## ROHU_020734 – Programmed cell death 6-interacting-like isoform X2, Labeo rohita [A0A498NAQ7]

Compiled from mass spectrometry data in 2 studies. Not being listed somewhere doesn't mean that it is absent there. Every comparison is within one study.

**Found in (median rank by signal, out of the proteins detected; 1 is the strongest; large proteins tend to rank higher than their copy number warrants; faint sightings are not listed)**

* intestine — #180 of 2000 (1 study)
* kidney (Labeo rohita with Edwardsiella tarda) — #210 of 660 (1 study)
* kidney — #310 of 820 (1 study)